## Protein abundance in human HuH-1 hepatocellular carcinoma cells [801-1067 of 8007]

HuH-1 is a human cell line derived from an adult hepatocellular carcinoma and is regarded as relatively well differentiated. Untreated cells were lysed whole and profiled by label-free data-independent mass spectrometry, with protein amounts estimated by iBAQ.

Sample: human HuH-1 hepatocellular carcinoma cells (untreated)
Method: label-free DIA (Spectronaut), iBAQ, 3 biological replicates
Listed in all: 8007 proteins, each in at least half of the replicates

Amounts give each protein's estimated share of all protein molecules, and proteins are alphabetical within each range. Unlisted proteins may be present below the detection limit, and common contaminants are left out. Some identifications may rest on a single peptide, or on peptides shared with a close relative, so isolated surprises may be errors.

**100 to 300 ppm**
APOBEC1 complementation factor (A1CF)
Putative protein-lysine deacylase ABHD14B (ABHD14B)
3-ketoacyl-CoA thiolase, peroxisomal (ACAA1)
Medium-chain specific acyl-CoA dehydrogenase, mitochondrial (ACADM)
Adenylosuccinate lyase (ADSL)
Adenylosuccinate synthetase isozyme 2 (ADSS2)
Guanidino acid hydrolase, mitochondrial (AGMAT)
4-trimethylaminobutyraldehyde dehydrogenase (ALDH9A1)
Fructose-bisphosphate aldolase B (ALDOB)
Acylamino-acid-releasing enzyme (APEH)
PRA1 family protein 3 (ARL6IP5)
Actin-related protein 2/3 complex subunit 1B (ARPC1B)
Actin-related protein 2/3 complex subunit 5 (ARPC5)
Argininosuccinate synthase (ASS1)
ATP synthase F(0) complex subunit k, mitochondrial (ATP5MK)
V-type proton ATPase catalytic subunit A (ATP6V1A)
Ribosome biogenesis protein BOP1 (BOP1)
Basigin (BSG)
eIF5-mimic protein 2 (BZW1)
eIF5-mimic protein 1 (BZW2)
Carbonic anhydrase 2 (CA2)
Cyclin-dependent kinase 1 (CDK1)
Cofilin-2 (CFL2)
Charged multivesicular body protein 2a (CHMP2A)
Chromosome transmission fidelity protein 18 homolog (CHTF18)
Methylosome subunit pICln (CLNS1A)
Clathrin light chain A (CLTA)
Nuclear envelope phosphatase-regulatory subunit 1 (CNEP1R1)
Cytochrome c oxidase assembly factor 3 homolog, mitochondrial (COA3)
COMM domain-containing protein 5 (COMMD5)
Coatomer subunit beta' (COPB2)
Coatomer subunit epsilon (COPE)
Coronin-1B (CORO1B)
Casein kinase II subunit alpha (CSNK2A1)
Catenin alpha-1 (CTNNA1)
Dynactin subunit 2 (DCTN2)
DNA damage-binding protein 1 (DDB1)
Probable ATP-dependent RNA helicase DDX46 (DDX46)
Protein DEK (DEK)
7-dehydrocholesterol reductase (DHCR7)
Dihydrofolate reductase (DHFR)
H/ACA ribonucleoprotein complex subunit DKC1 (DKC1)
Dihydrolipoyllysine-residue succinyltransferase component of 2-oxoglutarate dehydrogenase complex, mitochondrial (DLST)
DnaJ homolog subfamily B member 1 (DNAJB1)
Dynamin-1-like protein (DNM1L)
Dolichol-phosphate mannosyltransferase subunit 1 (DPM1)
Dolichol-phosphate mannosyltransferase subunit 3 (DPM3)
Deoxyuridine 5'-triphosphate nucleotidohydrolase, mitochondrial (DUT)
Ethylmalonyl-CoA decarboxylase (ECHDC1)
Eukaryotic translation initiation factor 1A, X-chromosomal (EIF1AX)
Eukaryotic translation initiation factor 3 subunit M (EIF3M)
Eukaryotic translation initiation factor 4E (EIF4E)
Elongin-C (ELOC)
ERO1-like protein alpha (ERO1A)
Trifunctional purine biosynthetic protein adenosine-3 (GART)
Stalled ribosome sensor GCN1 (GCN1)
Gem-associated protein 2 (GEMIN2)
Glutamine--fructose-6-phosphate aminotransferase [isomerizing] 1 (GFPT1)
Guanine nucleotide-binding protein G(I)/G(S)/G(T) subunit beta-2 (GNB2)
Growth factor receptor-bound protein 2 (GRB2)
Eukaryotic peptide chain release factor GTP-binding subunit ERF3A (GSPT1)
Glutathione synthetase (GSS)
Glutathione S-transferase kappa 1 (GSTK1)
HAUS augmin-like complex subunit 4 (HAUS4)
Probable E3 ubiquitin-protein ligase HERC4 (HERC4)
Homogentisate 1,2-dioxygenase (HGD)
Signal peptide peptidase (HM13)
Hydroxymethylglutaryl-CoA synthase, cytoplasmic (HMGCS1)
Heterogeneous nuclear ribonucleoprotein U-like protein 2 (HNRNPUL2)
4-hydroxyphenylpyruvate dioxygenase (HPD)
Very-long-chain 3-oxoacyl-CoA reductase (HSD17B12)
Peroxisomal multifunctional enzyme type 2 (HSD17B4)
Hydroxysteroid dehydrogenase-like protein 2 (HSDL2)
Insulin-like growth factor 2 mRNA-binding protein 1 (IGF2BP1)
Importin-7 (IPO7)
Ras GTPase-activating-like protein IQGAP1 (IQGAP1)
Inosine triphosphate pyrophosphatase (ITPA)
Alpha-ketoglutarate dehydrogenase component 4 (KGD4)
Leucine--tRNA ligase, cytoplasmic (LARS1)
Lon protease homolog, mitochondrial (LONP1)
Leucine-rich repeat-containing protein 47 (LRRC47)
Leukotriene A-4 hydrolase (LTA4H)
Protein mago nashi homolog 2 (MAGOHB)
Methionine--tRNA ligase, cytoplasmic (MARS1)
Methylcrotonoyl-CoA carboxylase beta chain, mitochondrial (MCCC2)
DNA replication licensing factor MCM2 (MCM2)
DNA replication licensing factor MCM6 (MCM6)
Methylated-DNA--protein-cysteine methyltransferase (MGMT)
Microsomal glutathione S-transferase 2 (MGST2)
MICOS complex subunit MIC13 (MICOS13)
Malectin (MLEC)
Large ribosomal subunit protein uL11m (MRPL11)
Small ribosomal subunit protein uS7m (MRPS7)
mRNA turnover protein 4 homolog (MRTO4)
Protein LYRIC (MTDH)
Microsomal triglyceride transfer protein large subunit (MTTP)
Myeloid-derived growth factor (MYDGF)
Myosin-10 (MYH10)
Unconventional myosin-Ic (MYO1C)
N-alpha-acetyltransferase 50 (NAA50)
N-acetylneuraminate-9-phosphate synthase (NANS)
Alpha-soluble NSF attachment protein (NAPA)
Cytochrome c oxidase subunit NDUFA4 (NDUFA4)
NADH dehydrogenase [ubiquinone] 1 beta subcomplex subunit 4 (NDUFB4)
NADH dehydrogenase [ubiquinone] iron-sulfur protein 3, mitochondrial (NDUFS3)
Omega-amidase NIT2 (NIT2)
Neurolysin, mitochondrial (NLN)
Nucleolar protein 56 (NOP56)
Nucleolar protein 58 (NOP58)
Nucleoplasmin-3 (NPM3)
Sterol-4-alpha-carboxylate 3-dehydrogenase, decarboxylating (NSDHL)
RNA cytosine C(5)-methyltransferase NSUN2 (NSUN2)
Platelet-activating factor acetylhydrolase IB subunit beta (PAFAH1B1)
Platelet-activating factor acetylhydrolase IB subunit alpha1 (PAFAH1B3)
Poly [ADP-ribose] polymerase 1 (PARP1)
Pyruvate carboxylase, mitochondrial (PC)
PEST proteolytic signal-containing nuclear protein (PCNP)
Astrocytic phosphoprotein PEA-15 (PEA15)
Phosphoribosylformylglycinamidine synthase (PFAS)
Prefoldin subunit 4 (PFDN4)
ATP-dependent 6-phosphofructokinase, platelet type (PFKP)
Profilin-2 (PFN2)
Phosphatidylinositol transfer protein beta isoform (PITPNB)
Serine/threonine-protein phosphatase PP1-alpha catalytic subunit (PPP1CA)
cAMP-dependent protein kinase type II-alpha regulatory subunit (PRKAR2A)
26S proteasome non-ATPase regulatory subunit 5 (PSMD5)
26S proteasome non-ATPase regulatory subunit 8 (PSMD8)
Paraspeckle component 1 (PSPC1)
Ras-related protein Rab-18 (RAB18)
Ras-related protein Rab-2A (RAB2A)
Ran GTPase-activating protein 1 (RANGAP1)
Receptor expression-enhancing protein 5 (REEP5)
GTP-binding protein Rheb (RHEB)
Regulation of nuclear pre-mRNA domain-containing protein 1B (RPRD1B)
Ribosome-binding protein 1 (RRBP1)
Ras suppressor protein 1 (RSU1)
Protein S100-A4 (S100A4)
Histone deacetylase complex subunit SAP18 (SAP18)
Secretory carrier-associated membrane protein 3 (SCAMP3)
Succinate dehydrogenase [ubiquinone] iron-sulfur subunit, mitochondrial (SDHB)
Serpin B6 (SERPINB6)
Serpin H1 (SERPINH1)
Splicing factor 3A subunit 1 (SF3A1)
Splicing factor 3A subunit 3 (SF3A3)
Splicing factor 3B subunit 1 (SF3B1)
Splicing factor 3B subunit 3 (SF3B3)
Endophilin-A2 (SH3GL1)
Shootin-1 (SHTN1)
S-phase kinase-associated protein 1 (SKP1)
Tricarboxylate transport protein, mitochondrial (SLC25A1)
Mitochondrial dicarboxylate carrier (SLC25A10)
Small integral membrane protein 20 (SMIM20)
U1 small nuclear ribonucleoprotein C (SNRPC)
Sorting nexin-12 (SNX12)
Sepiapterin reductase (SPR)
Signal recognition particle receptor subunit beta (SRPRB)
Signal transducer and activator of transcription 1-alpha/beta (STAT1)
Serine-threonine kinase receptor-associated protein (STRAP)
Sulfotransferase 1A1 (SULT1A1)
FACT complex subunit SPT16 (SUPT16H)
Tubulin-folding cofactor B (TBCB)
Protein-glutamine gamma-glutamyltransferase 2 (TGM2)
Talin-1 (TLN1)
Transmembrane protein 33 (TMEM33)
Thymosin beta-10 (TMSB10)
Mitochondrial import receptor subunit TOM34 (TOMM34)
Mitochondrial import receptor subunit TOM40 homolog (TOMM40)
Mitochondrial import receptor subunit TOM70 (TOMM70)
Multifunctional methyltransferase subunit TRM112-like protein (TRMT112)
Pre-rRNA-processing protein TSR1 homolog (TSR1)
Thioredoxin domain-containing protein 12 (TXNDC12)
Ubiquitin-associated protein 2-like (UBAP2L)
Ubiquitin recognition factor in ER-associated degradation protein 1 (UFD1)
UDP-glucuronosyltransferase 1A1 (UGT1A1)
UDP-glucuronosyltransferase 1A6 (UGT1A6)
UDP-glucuronosyltransferase 2B4 (UGT2B4)
Uridine 5'-monophosphate synthase (UMPS)
Cytochrome b-c1 complex subunit 9 (UQCR10)
Uroporphyrinogen decarboxylase (UROD)
Ubiquitin carboxyl-terminal hydrolase 5 (USP5)
Vacuolar protein sorting-associated protein 29 (VPS29)
Vacuolar protein sorting-associated protein VTA1 homolog (VTA1)
Zyxin (ZYX)

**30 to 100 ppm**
ATP-binding cassette sub-family B member 6 (ABCB6)
AP-2 complex subunit sigma (AP2S1)
Adipocyte plasma membrane-associated protein (APMAP)
ADP-ribosylation factor 6 (ARF6)
ATPase family AAA domain-containing protein 3A (ATAD3A)
ATP synthase F(0) complex subunit j, mitochondrial (ATP5MJ)
Calpain-1 catalytic subunit (CAPN1)
Chromobox protein homolog 5 (CBX5)
Centromere protein P (CENPP)
Cocaine esterase (CES2)
MICOS complex subunit MIC19 (CHCHD3)
Clustered mitochondria protein homolog (CLUH)
Cytosolic non-specific dipeptidase (CNDP2)
Coatomer subunit gamma-1 (COPG1)
Cyclic AMP-responsive element-binding protein 1 (CREB1)
Casein kinase II subunit beta (CSNK2B)
Catenin delta-1 (CTNND1)
Probable ATP-dependent RNA helicase DDX27 (DDX27)
Delta(24)-sterol reductase (DHCR24)
Dihydrolipoyllysine-residue acetyltransferase component of pyruvate dehydrogenase complex, mitochondrial (DLAT)
DnaJ homolog subfamily A member 2 (DNAJA2)
DnaJ homolog subfamily B member 4 (DNAJB4)
Dynein light chain roadblock-type 2 (DYNLRB2)
Probable rRNA-processing protein EBP2 (EBNA1BP2)
Eukaryotic translation elongation factor 1 epsilon-1 (EEF1E1)
Eukaryotic translation initiation factor 5B (EIF5B)
Alpha-endosulfine (ENSA)
FAS-associated factor 1 (FAF1)
Far upstream element-binding protein 3 (FUBP3)
Guanidinoacetate N-methyltransferase (GAMT)
ATPase GET3 (GET3)
Mannose-1-phosphate guanylyltransferase catalytic subunit beta (GMPPB)
GMP synthase [glutamine-hydrolyzing] (GMPS)
GrpE protein homolog 1, mitochondrial (GRPEL1)
Heme oxygenase 1 (HMOX1)
Insulin-degrading enzyme (IDE)
Putative RNA-binding protein Luc7-like 2 (LUC7L2)
Acyl-protein thioesterase 1 (LYPLA1)
Mitotic interactor and substrate of PLK1 (MISP)
Large ribosomal subunit protein uL24m (MRPL24)
Large ribosomal subunit protein mL41 (MRPL41)
Small ribosomal subunit protein mS23 (MRPS23)
Methenyltetrahydrofolate synthase domain-containing protein (MTHFSD)
Myb-binding protein 1A (MYBBP1A)
NADH dehydrogenase [ubiquinone] 1 alpha subcomplex subunit 13 (NDUFA13)
NADH dehydrogenase [ubiquinone] 1 alpha subcomplex subunit 5 (NDUFA5)
Glycylpeptide N-tetradecanoyltransferase 1 (NMT1)
NAD(P) transhydrogenase, mitochondrial (NNT)
Vesicle-fusing ATPase (NSF)
NSFL1 cofactor p47 (NSFL1C)
NudC domain-containing protein 1 (NUDCD1)
PRKC apoptosis WT1 regulator protein (PAWR)
Na(+)/H(+) exchange regulatory cofactor NHE-RF3 (PDZK1)
ATP-dependent 6-phosphofructokinase, liver type (PFKL)
Glycerol-3-phosphate phosphatase (PGP)
Membrane-associated progesterone receptor component 1 (PGRMC1)
Proteolipid protein 2 (PLP2)
Phosphomevalonate kinase (PMVK)
Pyridoxine-5'-phosphate oxidase (PNPO)
Polyglutamine-binding protein 1 (PQBP1)
26S proteasome non-ATPase regulatory subunit 1 (PSMD1)
Partner of Y14 and mago (PYM1)
Ras-related protein Rab-21 (RAB21)
RNA-binding protein 4B (RBM4B)
RNA-binding protein 8A (RBM8A)
Protein RCC2 (RCC2)
Replication factor C subunit 4 (RFC4)
SUMO-activating enzyme subunit 1 (SAE1)
Scaffold attachment factor B2 (SAFB2)
Ribosome maturation protein SBDS (SBDS)
Signal peptidase complex catalytic subunit SEC11A (SEC11A)
Protein transport protein Sec24C (SEC24C)
Septin-11 (SEPTIN11)
Septin-9 (SEPTIN9)
SH3 domain-binding glutamic acid-rich-like protein 2 (SH3BGRL2)
Translocon-associated protein subunit gamma (SSR3)
Succinate--CoA ligase [GDP-forming] subunit beta, mitochondrial (SUCLG2)
Protein THEM6 (THEM6)
Mitochondrial import inner membrane translocase subunit TIM50 (TIMM50)
Voltage-gated monoatomic cation channel TMEM109 (TMEM109)
Transmembrane protein 256 (TMEM256)
tRNA methyltransferase 10 homolog C (TRMT10C)
Translin (TSN)
UBX domain-containing protein 1 (UBXN1)